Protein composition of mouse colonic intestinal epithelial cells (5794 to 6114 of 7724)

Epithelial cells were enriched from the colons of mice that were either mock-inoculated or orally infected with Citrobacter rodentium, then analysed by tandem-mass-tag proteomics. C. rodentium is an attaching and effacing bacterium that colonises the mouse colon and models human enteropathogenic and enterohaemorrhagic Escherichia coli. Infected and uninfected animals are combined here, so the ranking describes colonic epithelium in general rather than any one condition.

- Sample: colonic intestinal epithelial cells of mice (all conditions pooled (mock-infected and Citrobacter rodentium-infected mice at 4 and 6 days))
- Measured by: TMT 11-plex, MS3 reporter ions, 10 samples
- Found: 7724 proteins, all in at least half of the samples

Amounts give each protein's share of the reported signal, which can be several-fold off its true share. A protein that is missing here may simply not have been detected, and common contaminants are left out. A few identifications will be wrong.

rank	symbol	description	amount (ppm)
5794	Cab39l	Calcium-binding protein 39-like	22
5795	Fcf1	rRNA-processing protein FCF1 homolog	22
5796	Timm22	Mitochondrial import inner membrane translocase subunit Tim22	22
5797	Akt1s1	Proline-rich AKT1 substrate 1	22
5798	Pip4k2b	Phosphatidylinositol 5-phosphate 4-kinase type-2 beta	22
5799	Fbxw11	F-box/WD repeat-containing protein 11	22
5800	Naa30	N-alpha-acetyltransferase 30	22
5801	Guca2a	Guanylin	22
5802	Cic	Protein capicua homolog	22
5803	Creld1	Protein disulfide isomerase Creld1	22
5804	B4galt7	Beta-1,4-galactosyltransferase 7	22
5805	Itfg2	KICSTOR complex protein ITFG2	22
5806	Tfeb	Transcription factor EB	22
5807	Mast4	Microtubule-associated serine/threonine-protein kinase 4	22
5808	Ppm1h	Protein phosphatase 1H	22
5809	Rffl	E3 ubiquitin-protein ligase rififylin	22
5810	Tango2	Transport and Golgi organization 2 homolog	22
5811	Rbks	Ribokinase	22
5812	Q9D937	Uncharacterized protein C11orf98 homolog	22
5813	Tcf12	Transcription factor 12	22
5814	Scg2	Secretogranin-2	22
5815	Mief1	Mitochondrial dynamics protein MID51	22
5816	Mrm2	rRNA methyltransferase 2, mitochondrial	22
5817	Prkcb	Protein kinase C beta type	22
5818	Mnat1	CDK-activating kinase assembly factor MAT1	22
5819	Dctn6	Dynactin subunit 6	22
5820	C8g	Complement component C8 gamma chain	22
5821	Ipo13	Importin-13	22
5822	Bri3bp	BRI3-binding protein	22
5823	Trim3	Tripartite motif-containing protein 3	22
5824	Ssx2ip	Afadin- and alpha-actinin-binding protein	22
5825	Cox7a1	Cytochrome c oxidase subunit 7A1, mitochondrial	22
5826	Cfap36	Cilia- and flagella-associated protein 36	22
5827	Rassf6	Ras association domain-containing protein 6	22
5828	Sumo3	Small ubiquitin-related modifier 3	22
5829	Cgas	Cyclic GMP-AMP synthase	22
5830	Rxra	Retinoic acid receptor RXR-alpha	22
5831	Polg	DNA polymerase subunit gamma-1	22
5832	Fgl2	Fibroleukin	22
5833	Chlsn	Cholesin	22
5834	Acyp2	Acylphosphatase-2	21
5835	Ca12	Carbonic anhydrase 12	21
5836	Narf	Nuclear prelamin A recognition factor	21
5837	Cyria	CYFIP-related Rac1 interactor A	21
5838	Lama4	Laminin subunit alpha-4	21
5839	Hps6	BLOC-2 complex member HPS6	21
5840	Zfx	Zinc finger X-chromosomal protein	21
5841	Slc15a4	Solute carrier family 15 member 4	21
5842	Rnf25	E3 ubiquitin-protein ligase RNF25	21
5843	Rap2c	Ras-related protein Rap-2c	21
5844	Nr2f6	Nuclear receptor subfamily 2 group F member 6	21
5845	Eif4ebp1	Eukaryotic translation initiation factor 4E-binding protein 1	21
5846	Recql	ATP-dependent DNA helicase Q1	21
5847	Tmem106b	Transmembrane protein 106B	21
5848	Apobec1	C->U-editing enzyme APOBEC-1	21
5849	Stambpl1	AMSH-like protease	21
5850	Eny2	Transcription and mRNA export factor ENY2	21
5851	Cetn3	Centrin-3	21
5852	Rpp40	Ribonuclease P protein subunit p40	21
5853	Wrap53	Telomerase Cajal body protein 1	21
5854	Nkiras2	NF-kappa-B inhibitor-interacting Ras-like protein 2	21
5855	Ralbp1	RalA-binding protein 1	21
5856	Pnpo	Pyridoxine-5'-phosphate oxidase	21
5857	Tmem263	Transmembrane protein 263	21
5858	Cd63	CD63 antigen	21
5859	Pitpnc1	Cytoplasmic phosphatidylinositol transfer protein 1	21
5860	Stard3nl	STARD3 N-terminal-like protein	21
5861	Prelid3b	PRELI domain containing protein 3B	21
5862	C2cd2	C2 domain-containing protein 2	21
5863	Otulin	Ubiquitin thioesterase otulin	21
5864	Mtrfr	Mitochondrial translation release factor in rescue	21
5865	Vill	Villin-like protein	21
5866	Mef2d	Myocyte-specific enhancer factor 2D	21
5867	Blzf1	Golgin-45	21
5868	Rnf123	E3 ubiquitin-protein ligase RNF123	21
5869	Syp	Synaptophysin	21
5870	Yif1a	Protein YIF1A	21
5871	Ston1	Stonin-1	21
5872	Hoxb13	Homeobox protein Hox-B13	21
5873	Ccm2	Cerebral cavernous malformations protein 2 homolog	21
5874	Dpcd	Protein DPCD	21
5875	Mast2	Microtubule-associated serine/threonine-protein kinase 2	21
5876	Chchd5	Coiled-coil-helix-coiled-coil-helix domain-containing protein 5	21
5877	Ybx2	Y-box-binding protein 2	21
5878	Bhlhe40	Class E basic helix-loop-helix protein 40	21
5879	Lcorl	Ligand-dependent nuclear receptor corepressor-like protein	21
5880	Dusp23	Dual specificity protein phosphatase 23	21
5881	RO60	RNA-binding protein Ro60	21
5882	Gmpr	GMP reductase 1	21
5883	Nop10	H/ACA ribonucleoprotein complex subunit 3	21
5884	Zfp36l2	mRNA decay activator protein ZFP36L2	21
5885	Kdm5b	Lysine-specific demethylase 5B	21
5886	Polr1f	DNA-directed RNA polymerase I subunit RPA43	21
5887	Tgfbrap1	Transforming growth factor-beta receptor-associated protein 1	21
5888	Stard4	StAR-related lipid transfer protein 4	21
5889	Dcun1d5	DCN1-like protein 5	21
5890	Dhrsx	Polyprenol dehydrogenase	21
5891	Hnf1a	Hepatocyte nuclear factor 1-alpha	21
5892	Apoc3	Apolipoprotein C-III	21
5893	Tacc3	Transforming acidic coiled-coil-containing protein 3	21
5894	Pdlim4	PDZ and LIM domain protein 4	21
5895	Cops8	COP9 signalosome complex subunit 8	21
5896	Fhip1a	FHF complex subunit HOOK-interacting protein 1A	21
5897	Cks2	Cyclin-dependent kinases regulatory subunit 2	21
5898	Crlf3	Cytokine receptor-like factor 3	20
5899	Znf32	Zinc finger protein 32	20
5900	Dad1	Dolichyl-diphosphooligosaccharide--protein glycosyltransferase subunit DAD1	20
5901	Clstn1	Calsyntenin-1	20
5902	Prorsd1	Prolyl-tRNA synthetase associated domain-containing protein 1	20
5903	Septin6	Septin-6	20
5904	Dr1	Protein Dr1	20
5905	Ceacam10	Cell adhesion molecule CEACAM10	20
5906	L3mbtl3	Lethal(3)malignant brain tumor-like protein 3	20
5907	Gata6	Transcription factor GATA-6	20
5908	Ang4	Angiogenin-4	20
5909	Rnf10	E3 ubiquitin-protein ligase RNF10	20
5910	Tgfbr2	TGF-beta receptor type-2	20
5911	Opa3	Optic atrophy 3 protein homolog	20
5912	Fntb	Protein farnesyltransferase subunit beta	20
5913	Lmbrd1	Lysosomal cobalamin transport escort protein LMBD1	20
5914	Rbpj	Recombining binding protein suppressor of hairless	20
5915	Setd1b	Histone-lysine N-methyltransferase SETD1B	20
5916	Hmg20b	SWI/SNF-related matrix-associated actin-dependent regulator of chromatin subfamily E member 1-related	20
5917	Trappc1	Trafficking protein particle complex subunit 1	20
5918	Fyb1	FYN-binding protein 1	20
5919	Ccl6	C-C motif chemokine 6	20
5920	Lrp10	Low-density lipoprotein receptor-related protein 10	20
5921	Mertk	Tyrosine-protein kinase Mer	20
5922	Ube2r2	Ubiquitin-conjugating enzyme E2 R2	20
5923	Eif4e3	Eukaryotic translation initiation factor 4E type 3	20
5924	Ttc14	Tetratricopeptide repeat protein 14	20
5925	Cldn15	Claudin-15	20
5926	Polr2l	DNA-directed RNA polymerases I, II, and III subunit RPABC5	20
5927	Aspg	60 kDa lysophospholipase	20
5928	Arl6ip6	ADP-ribosylation factor-like protein 6-interacting protein 6	20
5929	Bcl7b	B-cell CLL/lymphoma 7 protein family member B	20
5930	Polr1d	DNA-directed RNA polymerases I and III subunit RPAC2	20
5931	Retreg1	Reticulophagy regulator 1	20
5932	Lnx1	E3 ubiquitin-protein ligase LNX	20
5933	Fxyd4	FXYD domain-containing ion transport regulator 4	20
5934	Thtpa	Thiamine-triphosphatase	20
5935	Pltp	Phospholipid transfer protein	20
5936	Eef1akmt1	EEF1A lysine methyltransferase 1	20
5937	Rab23	Ras-related protein Rab-23	20
5938	Mfsd9	Major facilitator superfamily domain-containing protein 9	20
5939	Gtpbp6	Putative GTP-binding protein 6	20
5940	Slc38a1	Sodium-coupled neutral amino acid symporter 1	20
5941	Oas2	2'-5'-oligoadenylate synthase 2	20
5942	Timm10b	Mitochondrial import inner membrane translocase subunit Tim10 B	20
5943	Copz2	Coatomer subunit zeta-2	20
5944	Ubr7	Putative E3 ubiquitin-protein ligase UBR7	20
5945	Adi1	Acireductone dioxygenase	20
5946	Cbx8	Chromobox protein homolog 8	20
5947	Tnfsf10	Tumor necrosis factor ligand superfamily member 10	20
5948	Trub1	Pseudouridylate synthase TRUB1	20
5949	Q8K039	Uncharacterized protein KIAA1143 homolog	20
5950	Slc25a29	Mitochondrial basic amino acids transporter	20
5951	Nab1	NGFI-A-binding protein 1	20
5952	Tmem94	Transmembrane protein 94	20
5953	Serpind1	Heparin cofactor 2	20
5954	Lipt1	Lipoyl amidotransferase LIPT1, mitochondrial	20
5955	Nsun6	tRNA (cytosine(72)-C(5))-methyltransferase NSUN6	20
5956	Cdk16	Cyclin-dependent kinase 16	20
5957	Tpp1	Tripeptidyl-peptidase 1	20
5958	Rbms2	RNA-binding motif, single-stranded-interacting protein 2	20
5959	Psph	Phosphoserine phosphatase	20
5960	Naa20	N-alpha-acetyltransferase 20	20
5961	Sdsl	Serine dehydratase-like	20
5962	Dhx34	Probable ATP-dependent RNA helicase DHX34	20
5963	Fscn1	Fascin	20
5964	Kmt5a	N-lysine methyltransferase KMT5A	20
5965	Ppic	Peptidyl-prolyl cis-trans isomerase C	20
5966	Adss1	Adenylosuccinate synthetase isozyme 1	20
5967	Pgcka1	PDCD10 and GCKIII kinases-associated protein 1	20
5968	Etnppl	Ethanolamine-phosphate phospho-lyase	20
5969	Atxn7l3	Ataxin-7-like protein 3	20
5970	Ing2	Inhibitor of growth protein 2	20
5971	Jmy	Junction-mediating and -regulatory protein	20
5972	Fggy	FGGY carbohydrate kinase domain-containing protein	20
5973	Nr1d1	Nuclear receptor subfamily 1 group D member 1	20
5974	Uqcc3	Ubiquinol-cytochrome-c reductase complex assembly factor 3	20
5975	Zbtb1	Zinc finger and BTB domain-containing protein 1	20
5976	Tmem192	Transmembrane protein 192	20
5977	Bloc1s1	Biogenesis of lysosome-related organelles complex 1 subunit 1	20
5978	Tssc4	U5 small nuclear ribonucleoprotein TSSC4	20
5979	Rassf7	Ras association domain-containing protein 7	20
5980	Nfkbiz	NF-kappa-B inhibitor zeta	20
5981	Fam110c	Protein FAM110C	20
5982	Riok2	Serine/threonine-protein kinase RIO2	20
5983	Cntrob	Centrobin	20
5984	Timeless	Protein timeless homolog	20
5985	Pold4	DNA polymerase delta subunit 4	20
5986	Stard13	StAR-related lipid transfer protein 13	19
5987	Mindy2	Ubiquitin carboxyl-terminal hydrolase MINDY-2	19
5988	Rab8b	Ras-related protein Rab-8B	19
5989	Derl2	Derlin-2	19
5990	Gtf2h5	General transcription factor IIH subunit 5	19
5991	Bid	BH3-interacting domain death agonist	19
5992	Nrbf2	Nuclear receptor-binding factor 2	19
5993	Hspbap1	HSPB1-associated protein 1	19
5994	Cpsf4	Cleavage and polyadenylation specificity factor subunit 4	19
5995	Elovl6	Very long chain fatty acid elongase 6	19
5996	Ppp1r13l	RelA-associated inhibitor	19
5997	Nfia	Nuclear factor 1 A-type	19
5998	Arl8a	ADP-ribosylation factor-like protein 8A	19
5999	Abca3	Phospholipid-transporting ATPase ABCA3	19
6000	Trim12a	Tripartite motif-containing protein 12A	19
6001	Ptpn18	Tyrosine-protein phosphatase non-receptor type 18	19
6002	Mnt	Max-binding protein MNT	19
6003	Camlg	Guided entry of tail-anchored proteins factor CAMLG	19
6004	Vipr1	Vasoactive intestinal polypeptide receptor 1	19
6005	Acvr1	Activin receptor type-1	19
6006	Tsr2	Pre-rRNA-processing protein TSR2 homolog	19
6007	Mrpl35	Large ribosomal subunit protein bL35m	19
6008	Kiaa1671	Uncharacterized protein KIAA1671	19
6009	Zfand2b	AN1-type zinc finger protein 2B	19
6010	Epha4	Ephrin type-A receptor 4	19
6011	Gxylt1	Glucoside xylosyltransferase 1	19
6012	Plod1	Procollagen-lysine,2-oxoglutarate 5-dioxygenase 1	19
6013	Gtf2h3	General transcription factor IIH subunit 3	19
6014	Mbtps1	Membrane-bound transcription factor site-1 protease	19
6015	Ercc1	DNA excision repair protein ERCC-1	19
6016	Cyp2f2	Cytochrome P450 2F2	19
6017	Stk11ip	Serine/threonine-protein kinase 11-interacting protein	19
6018	Kyat1	Kynurenine--oxoglutarate transaminase 1	19
6019	Ca9	Carbonic anhydrase 9	19
6020	Hs6st1	Heparan-sulfate 6-O-sulfotransferase 1	19
6021	Ggact	Gamma-glutamylaminecyclotransferase	19
6022	Ado	2-aminoethanethiol dioxygenase	19
6023	Cyb561	Transmembrane ascorbate-dependent reductase CYB561	19
6024	Malsu1	Mitochondrial assembly of ribosomal large subunit protein 1	19
6025	Phlda1	Pleckstrin homology-like domain family A member 1	19
6026	Ttc9c	Tetratricopeptide repeat protein 9C	19
6027	Extl3	Exostosin-like 3	19
6028	Bnip3l	BCL2/adenovirus E1B 19 kDa protein-interacting protein 3-like	19
6029	Taf12	Transcription initiation factor TFIID subunit 12	19
6030	Mpc1	Mitochondrial pyruvate carrier 1	19
6031	Tmem38b	Trimeric intracellular cation channel type B	19
6032	Rad1	Cell cycle checkpoint protein RAD1	19
6033	Caap1	Caspase activity and apoptosis inhibitor 1	19
6034	Acvr2a	Activin receptor type-2A	19
6035	Snrk	SNF-related serine/threonine-protein kinase	19
6036	Tnfaip1	BTB/POZ domain-containing adapter for CUL3-mediated RhoA degradation protein 2	19
6037	Ptp4a1	Protein tyrosine phosphatase type IVA 1	19
6038	COA4	Cytochrome c oxidase assembly factor 4 homolog, mitochondrial	19
6039	Fbxl8	F-box/LRR-repeat protein 8	19
6040	Ppard	Peroxisome proliferator-activated receptor delta	19
6041	Cyp2c29	Cytochrome P450 2C29	19
6042	Mlxip	MLX-interacting protein	19
6043	Aldh3b1	Aldehyde dehydrogenase family 3 member B1	19
6044	Slc2a3	Solute carrier family 2, facilitated glucose transporter member 3	19
6045	Slc40a1	Ferroportin	19
6046	Def6	Differentially expressed in FDCP 6	19
6047	Lcn2	Neutrophil gelatinase-associated lipocalin	19
6048	Tnrc6a	Trinucleotide repeat-containing gene 6A protein	19
6049	Alkbh3	Alpha-ketoglutarate-dependent dioxygenase alkB homolog 3	19
6050	Ugt1a1	UDP-glucuronosyltransferase 1A1	19
6051	Kctd12	BTB/POZ domain-containing protein KCTD12	19
6052	Fsd1l	FSD1-like protein	19
6053	Prkar2b	cAMP-dependent protein kinase type II-beta regulatory subunit	19
6054	Bcor	BCL-6 corepressor	19
6055	Mrps33	Small ribosomal subunit protein mS33	19
6056	Zfp2	Zinc finger protein ZFP2	19
6057	Xpr1	Solute carrier family 53 member 1	19
6058	Phka1	Phosphorylase b kinase regulatory subunit alpha, skeletal muscle isoform	18
6059	Mad2l1bp	MAD2L1-binding protein	18
6060	Emc6	ER membrane protein complex subunit 6	18
6061	Mysm1	Deubiquitinase MYSM1	18
6062	Tmem259	Membralin	18
6063	Dctn5	Dynactin subunit 5	18
6064	Polr2m	DNA-directed RNA polymerase II subunit GRINL1A	18
6065	Med30	Mediator of RNA polymerase II transcription subunit 30	18
6066	Arf2	ADP-ribosylation factor 2	18
6067	Cd1d1	Antigen-presenting glycoprotein CD1d1	18
6068	Wdr76	WD repeat-containing protein 76	18
6069	Fbn1	Fibrillin-1	18
6070	Apod	Apolipoprotein D	18
6071	Zbtb33	Transcriptional regulator Kaiso	18
6072	Fuom	Fucose mutarotase	18
6073	Pank1	Pantothenate kinase 1	18
6074	Tmco4	Transmembrane and coiled-coil domain-containing protein 4	18
6075	Tc2n	Tandem C2 domains nuclear protein	18
6076	Mblac1	Metallo-beta-lactamase domain-containing protein 1	18
6077	Lcor	Ligand-dependent corepressor	18
6078	Saysd1	SAYSvFN domain-containing protein 1	18
6079	C9orf72	Guanine nucleotide exchange factor C9orf72 homolog	18
6080	Ddah2	Putative hydrolase DDAH2	18
6081	Cox10	Protoheme IX farnesyltransferase, mitochondrial	18
6082	Dpy19l4	Probable C-mannosyltransferase DPY19L4	18
6083	Frs2	Fibroblast growth factor receptor substrate 2	18
6084	Ap5b1	AP-5 complex subunit beta-1	18
6085	Rnf128	E3 ubiquitin-protein ligase RNF128	18
6086	Lrsam1	E3 ubiquitin-protein ligase LRSAM1	18
6087	Btnl1	Butyrophilin-like protein 1	18
6088	Camkmt	Calmodulin-lysine N-methyltransferase	18
6089	Hpdl	4-hydroxyphenylpyruvate dioxygenase-like protein	18
6090	Mgrn1	E3 ubiquitin-protein ligase MGRN1	18
6091	Nudt7	Peroxisomal coenzyme A diphosphatase NUDT7	18
6092	Sik2	Serine/threonine-protein kinase SIK2	18
6093	Gins3	DNA replication complex GINS protein PSF3	18
6094	Sbno2	Protein strawberry notch homolog 2	18
6095	Spag5	Sperm-associated antigen 5	18
6096	Smpdl3b	Acid sphingomyelinase-like phosphodiesterase 3b	18
6097	Tmem126a	Transmembrane protein 126A	18
6098	Nusap1	Nucleolar and spindle-associated protein 1	18
6099	Lin37	Protein lin-37 homolog	18
6100	Dennd6a	Protein DENND6A	18
6101	Vps37c	Vacuolar protein sorting-associated protein 37C	18
6102	Ptgs1	Prostaglandin G/H synthase 1	18
6103	Serinc5	Serine incorporator 5	18
6104	Usp12	Ubiquitin carboxyl-terminal hydrolase 12	18
6105	Plpp5	Phospholipid phosphatase 5	18
6106	Znf329	Zinc finger protein 329	18
6107	Mif	Macrophage migration inhibitory factor	18
6108	Smug1	Single-strand selective monofunctional uracil DNA glycosylase	18
6109	Ppp1r11	E3 ubiquitin-protein ligase PPP1R11	18
6110	Resf1	Retroelement silencing factor 1	18
6111	Itln1	Intelectin-1a	18
6112	Fam120c	Constitutive coactivator of PPAR-gamma-like protein 2	18
6113	Inpp4a	Inositol polyphosphate-4-phosphatase type I A	18
6114	Birc5	Baculoviral IAP repeat-containing protein 5	18